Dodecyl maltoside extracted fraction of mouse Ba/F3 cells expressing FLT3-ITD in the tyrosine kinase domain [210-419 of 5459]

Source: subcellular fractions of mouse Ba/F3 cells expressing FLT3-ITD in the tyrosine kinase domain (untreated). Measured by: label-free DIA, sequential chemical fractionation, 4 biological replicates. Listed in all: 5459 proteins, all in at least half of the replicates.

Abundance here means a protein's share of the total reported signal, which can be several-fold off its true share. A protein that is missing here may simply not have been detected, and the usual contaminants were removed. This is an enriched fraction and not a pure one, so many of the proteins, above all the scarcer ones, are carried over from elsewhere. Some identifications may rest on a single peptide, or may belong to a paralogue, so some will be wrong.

210. Ybx1 Y-box-binding protein 1  940 ppm
211. Gng12 Guanine nucleotide-binding protein G(I)/G(S)/G(O) subunit gamma-12  930 ppm
212. Rab18 Ras-related protein Rab-18  930 ppm
213. Itgb1 Integrin beta-1  930 ppm
214. Rab10 Ras-related protein Rab-10  930 ppm
215. Rpl38 Large ribosomal subunit protein eL38  930 ppm
216. Rpl17 Large ribosomal subunit protein uL22  930 ppm
217. Acsf2 Medium-chain acyl-CoA ligase ACSF2, mitochondrial  920 ppm
218. Cisd2 CDGSH iron-sulfur domain-containing protein 2  920 ppm
219. Ndufs3 NADH dehydrogenase [ubiquinone] iron-sulfur protein 3, mitochondrial  920 ppm
220. Cers2 Ceramide synthase 2  920 ppm
221. Rpl30 Large ribosomal subunit protein eL30  910 ppm
222. Ppif Peptidyl-prolyl cis-trans isomerase F, mitochondrial  900 ppm
223. Atp5md  900 ppm
224. Tomm70 Mitochondrial import receptor subunit TOM70  900 ppm
225. Tmem115 Transmembrane protein 115  890 ppm
226. Ftl1 Ferritin light chain 1  870 ppm
227. Hnrnpl Heterogeneous nuclear ribonucleoprotein L  870 ppm
228. Rap1b Ras-related protein Rap-1b  860 ppm
229. Nfu1 NFU1 iron-sulfur cluster scaffold homolog, mitochondrial  860 ppm
230. Hist4h4  860 ppm
231. Fau Ubiquitin-like FUBI-ribosomal protein eS30 fusion protein  850 ppm
232. Napa Alpha-soluble NSF attachment protein  850 ppm
233. Lamp2 Lysosome-associated membrane glycoprotein 2  840 ppm
234. Nucb1 Nucleobindin-1  840 ppm
235. Rpl22 Large ribosomal subunit protein eL22  840 ppm
236. Ptprc Receptor-type tyrosine-protein phosphatase C  830 ppm
237. Sec22b Vesicle-trafficking protein SEC22b  830 ppm
238. Ndufb10 NADH dehydrogenase [ubiquinone] 1 beta subcomplex subunit 10  830 ppm
239. Mogs Mannosyl-oligosaccharide glucosidase  820 ppm
240. Rpl36 Large ribosomal subunit protein eL36  820 ppm
241. Acot13 Acyl-coenzyme A thioesterase 13  820 ppm
242. Rab27a Ras-related protein Rab-27A  820 ppm
243. Cisd1 CDGSH iron-sulfur domain-containing protein 1  820 ppm
244. Vamp8 Vesicle-associated membrane protein 8  810 ppm
245. Zmpste24 CAAX prenyl protease 1 homolog  810 ppm
246. Rpl8 Large ribosomal subunit protein uL2  800 ppm
247. Ndufa13 NADH dehydrogenase [ubiquinone] 1 alpha subcomplex subunit 13  800 ppm
248. Rpl10a Large ribosomal subunit protein uL1  800 ppm
249. Hnrnpa0 Heterogeneous nuclear ribonucleoprotein A0  800 ppm
250. Rps20 Small ribosomal subunit protein uS10  790 ppm
251. Slc2a1 Solute carrier family 2, facilitated glucose transporter member 1  790 ppm
252. Surf4 Surfeit locus protein 4  790 ppm
253. Degs1 Sphingolipid delta(4)-desaturase DES1  780 ppm
254. Ssr3 Translocon-associated protein subunit gamma  780 ppm
255. Hsp90aa1 Heat shock protein HSP 90-alpha  770 ppm
256. Ogdh 2-oxoglutarate dehydrogenase complex component E1  760 ppm
257. Rpl21 Large ribosomal subunit protein eL21  760 ppm
258. Clybl Citramalyl-CoA lyase, mitochondrial  760 ppm
259. Immt MICOS complex subunit Mic60  760 ppm
260. Rpl19 Large ribosomal subunit protein eL19  750 ppm
261. Ifitm3 Interferon-induced transmembrane protein 3  750 ppm
262. Atad1 Outer mitochondrial transmembrane helix translocase  750 ppm
263. Atp5f1e ATP synthase F(1) complex subunit epsilon, mitochondrial  750 ppm
264. Tmx1 Thioredoxin-related transmembrane protein 1  750 ppm
265. Hsd17b10 3-hydroxyacyl-CoA dehydrogenase type-2  740 ppm
266. Fxn Frataxin, mitochondrial  740 ppm
267. Praf2 PRA1 family protein 2  720 ppm
268. Rps15a Small ribosomal subunit protein uS8  720 ppm
269. Atp5pb ATP synthase peripheral stalk subunit b, mitochondrial  720 ppm
270. Gpd2 Glycerol-3-phosphate dehydrogenase, mitochondrial  720 ppm
271. Lpcat3 Lysophospholipid acyltransferase 5  710 ppm
272. Rps5 Small ribosomal subunit protein uS7  710 ppm
273. Agk Acylglycerol kinase, mitochondrial  700 ppm
274. Cmtm7 CKLF-like MARVEL transmembrane domain-containing protein 7  700 ppm
275. Acadm Medium-chain specific acyl-CoA dehydrogenase, mitochondrial  700 ppm
276. Gatd3a  690 ppm
277. Ddx5 Probable ATP-dependent RNA helicase DDX5  690 ppm
278. Rps11 Small ribosomal subunit protein uS17  690 ppm
279. Chchd2 Coiled-coil-helix-coiled-coil-helix domain-containing protein 2  690 ppm
280. Mrps34 Small ribosomal subunit protein mS34  690 ppm
281. Glg1 Golgi apparatus protein 1  680 ppm
282. Apmap Adipocyte plasma membrane-associated protein  680 ppm
283. Snap23 Synaptosomal-associated protein 23  670 ppm
284. Ptrh2 Peptidyl-tRNA hydrolase 2, mitochondrial  670 ppm
285. Prodh Proline dehydrogenase 1, mitochondrial  660 ppm
286. Ppia Peptidyl-prolyl cis-trans isomerase A  660 ppm
287. Rab21 Ras-related protein Rab-21  660 ppm
288. Hccs Holocytochrome c-type synthase  660 ppm
289. Slc35a4 Probable UDP-sugar transporter protein SLC35A4  660 ppm
290. Lap3 Cytosol aminopeptidase  660 ppm
291. Mrps27 Small ribosomal subunit protein mS27  660 ppm
292. Ndufab1 Acyl carrier protein, mitochondrial  660 ppm
293. Ermp1 Endoplasmic reticulum metallopeptidase 1  660 ppm
294. Hsd17b12 Very-long-chain 3-oxoacyl-CoA reductase  660 ppm
295. Rpl28 Large ribosomal subunit protein eL28  660 ppm
296. Ndufb5 NADH dehydrogenase [ubiquinone] 1 beta subcomplex subunit 5, mitochondrial  660 ppm
297. Itgb2 Integrin beta-2  650 ppm
298. Cltc Clathrin heavy chain 1  650 ppm
299. Etfdh Electron transfer flavoprotein-ubiquinone oxidoreductase, mitochondrial  650 ppm
300. Bcl2 Apoptosis regulator Bcl-2  650 ppm
301. Ppa2 Inorganic pyrophosphatase 2, mitochondrial  650 ppm
302. Pycr2 Pyrroline-5-carboxylate reductase 2  650 ppm
303. Rpl23a Large ribosomal subunit protein uL23  650 ppm
304. Elavl1 ELAV-like protein 1  650 ppm
305. Acaa2 3-ketoacyl-CoA thiolase, mitochondrial  640 ppm
306. Pgrmc2 Membrane-associated progesterone receptor component 2  640 ppm
307. Dap3 Small ribosomal subunit protein mS29  630 ppm
308. Tm9sf4 Transmembrane 9 superfamily member 4  630 ppm
309. Pfn1 Profilin-1  620 ppm
310. Hyou1 Hypoxia up-regulated protein 1  620 ppm
311. Rab14 Ras-related protein Rab-14  620 ppm
312. Pdia4 Protein disulfide-isomerase A4  620 ppm
313. Acadvl Very long-chain specific acyl-CoA dehydrogenase, mitochondrial  620 ppm
314. Rpl3 Large ribosomal subunit protein uL3  610 ppm
315. Mif Macrophage migration inhibitory factor  610 ppm
316. Dpm1 Dolichol-phosphate mannosyltransferase subunit 1  610 ppm
317. Rpl15 Large ribosomal subunit protein eL15  600 ppm
318. Ndufv1 NADH dehydrogenase [ubiquinone] flavoprotein 1, mitochondrial  600 ppm
319. Rps16 Small ribosomal subunit protein uS9  600 ppm
320. Bcl2l13 Bcl-2-like protein 13  600 ppm
321. Rps4x Small ribosomal subunit protein eS4  600 ppm
322. Acad9 Complex I assembly factor ACAD9, mitochondrial  600 ppm
323. Rps2 Small ribosomal subunit protein uS5  600 ppm
324. Slc25a20 Mitochondrial carnitine/acylcarnitine carrier protein  590 ppm
325. Mtdh Protein LYRIC  590 ppm
326. Rps21 Small ribosomal subunit protein eS21  590 ppm
327. Rps17 Small ribosomal subunit protein eS17  590 ppm
328. Pitrm1 Presequence protease, mitochondrial  590 ppm
329. Hist1h1e  590 ppm
330. Ndufs8 NADH dehydrogenase [ubiquinone] iron-sulfur protein 8, mitochondrial  590 ppm
331. Mrps6 Small ribosomal subunit protein bS6m  580 ppm
332. Ndufa8 NADH dehydrogenase [ubiquinone] 1 alpha subcomplex subunit 8  570 ppm
333. Dnaja3 DnaJ homolog subfamily A member 3, mitochondrial  570 ppm
334. Gnb1 Guanine nucleotide-binding protein G(I)/G(S)/G(T) subunit beta-1  570 ppm
335. Spcs3 Signal peptidase complex subunit 3  570 ppm
336. Mpdu1 Mannose-P-dolichol utilization defect 1 protein  570 ppm
337. Mrps9 Small ribosomal subunit protein uS9m  560 ppm
338. Sec61g Protein transport protein Sec61 subunit gamma  560 ppm
339. Hnrnpm Heterogeneous nuclear ribonucleoprotein M  560 ppm
340. Bcat2 Branched-chain-amino-acid aminotransferase, mitochondrial  560 ppm
341. Syncrip Heterogeneous nuclear ribonucleoprotein Q  560 ppm
342. Tmem109 Voltage-gated monoatomic cation channel TMEM109  560 ppm
343. Hnrnpul2 Heterogeneous nuclear ribonucleoprotein U-like protein 2  560 ppm
344. Tsfm Elongation factor Ts, mitochondrial  550 ppm
345. Cox7a2 Cytochrome c oxidase subunit 7A2, mitochondrial  550 ppm
346. Snd1 Staphylococcal nuclease domain-containing protein 1  550 ppm
347. Rab11b Ras-related protein Rab-11B  550 ppm
348. Ldha L-lactate dehydrogenase A chain  550 ppm
349. Hk2 Hexokinase-2  540 ppm
350. Cd63 CD63 antigen  540 ppm
351. Faf2 FAS-associated factor 2  540 ppm
352. Itga4 Integrin alpha-4  540 ppm
353. Idh2 Isocitrate dehydrogenase [NADP], mitochondrial  540 ppm
354. Coa3 Cytochrome c oxidase assembly factor 3 homolog, mitochondrial  530 ppm
355. Ifitm2 Interferon-induced transmembrane protein 2  530 ppm
356. Apoo MICOS complex subunit Mic26  530 ppm
357. Ndufb11 NADH dehydrogenase [ubiquinone] 1 beta subcomplex subunit 11, mitochondrial  520 ppm
358. Mrpl38 Large ribosomal subunit protein mL38  520 ppm
359. Slc25a1 Tricarboxylate transport protein, mitochondrial  520 ppm
360. Impad1  520 ppm
361. Ndufs7 NADH dehydrogenase [ubiquinone] iron-sulfur protein 7, mitochondrial  520 ppm
362. Atad3  510 ppm
363. Eef1a1 Elongation factor 1-alpha 1  510 ppm
364. Tomm20 Mitochondrial import receptor subunit TOM20 homolog  510 ppm
365. Ethe1 Persulfide dioxygenase ETHE1, mitochondrial  510 ppm
366. Fut8 Alpha-(1,6)-fucosyltransferase  510 ppm
367. Rpl24 Large ribosomal subunit protein eL24  510 ppm
368. Slc16a1 Monocarboxylate transporter 1  510 ppm
369. Vma21 Vacuolar ATPase assembly integral membrane protein Vma21  500 ppm
370. Spcs2 Signal peptidase complex subunit 2  500 ppm
371. Mrps15 Small ribosomal subunit protein uS15m  500 ppm
372. Mrpl46 Large ribosomal subunit protein mL46  500 ppm
373. Tubb5 Tubulin beta-5 chain  500 ppm
374. Sdhc Succinate dehydrogenase cytochrome b560 subunit, mitochondrial  490 ppm
375. Rhog Rho-related GTP-binding protein RhoG  490 ppm
376. Nt5c3a Cytosolic 5'-nucleotidase 3A  490 ppm
377. Ptbp1 Polypyrimidine tract-binding protein 1  490 ppm
378. Pon3 Serum paraoxonase/lactonase 3  480 ppm
379. Vkorc1l1 Vitamin K epoxide reductase complex subunit 1-like protein 1  480 ppm
380. Hmox2 Heme oxygenase 2  480 ppm
381. Mtch2 Mitochondrial carrier homolog 2  480 ppm
382. Mrps21 Small ribosomal subunit protein bS21m  480 ppm
383. Mrpl14 Large ribosomal subunit protein uL14m  480 ppm
384. Slc25a10 Mitochondrial dicarboxylate carrier  480 ppm
385. Rbm3 RNA-binding protein 3  480 ppm
386. Ncstn Nicastrin  480 ppm
387. Tmem43 Transmembrane protein 43  470 ppm
388. Uqcrh Cytochrome b-c1 complex subunit 6, mitochondrial  470 ppm
389. Rab44 Ras-related protein Rab-44  470 ppm
390. Mrpl41 Large ribosomal subunit protein mL41  470 ppm
391. Lamp1 Lysosome-associated membrane glycoprotein 1  470 ppm
392. Gcsh Glycine cleavage system H protein, mitochondrial  470 ppm
393. Lgals1 Galectin-1  470 ppm
394. Pmpca Mitochondrial-processing peptidase subunit alpha  470 ppm
395. Mrpl39 Large ribosomal subunit protein mL39  470 ppm
396. Clptm1 Putative lipid scramblase CLPTM1  470 ppm
397. Micos13 MICOS complex subunit MIC13  470 ppm
398. Tardbp TAR DNA-binding protein 43  470 ppm
399. Pccb Propionyl-CoA carboxylase beta chain, mitochondrial  460 ppm
400. Ndufaf2 NADH dehydrogenase [ubiquinone] 1 alpha subcomplex assembly factor 2  460 ppm
401. Mrps22 Small ribosomal subunit protein mS22  460 ppm
402. Dhrs7 Dehydrogenase/reductase SDR family member 7  460 ppm
403. Mrpl50 Large ribosomal subunit protein mL50  460 ppm
404. Srsf1 Serine/arginine-rich splicing factor 1  460 ppm
405. Rps10 Small ribosomal subunit protein eS10  460 ppm
406. Mrps23 Small ribosomal subunit protein mS23  460 ppm
407. Rps26 Small ribosomal subunit protein eS26  460 ppm
408. Mrps28 Small ribosomal subunit protein bS1m  460 ppm
409. Pdk3 [Pyruvate dehydrogenase (acetyl-transferring)] kinase isozyme 3, mitochondrial  460 ppm
410. Spp1 Osteopontin  450 ppm
411. Evi2b Protein EVI2B  450 ppm
412. Gnai3 Guanine nucleotide-binding protein G(i) subunit alpha-3  450 ppm
413. Aldh9a1 4-trimethylaminobutyraldehyde dehydrogenase  450 ppm
414. Sel1l Protein sel-1 homolog 1  450 ppm
415. Atp6v0d1 V-type proton ATPase subunit d 1  450 ppm
416. Adpgk ADP-dependent glucokinase  450 ppm
417. Mrpl24 Large ribosomal subunit protein uL24m  440 ppm
418. Letm1 Mitochondrial proton/calcium exchanger protein  440 ppm
419. Mrpl37 Large ribosomal subunit protein mL37  440 ppm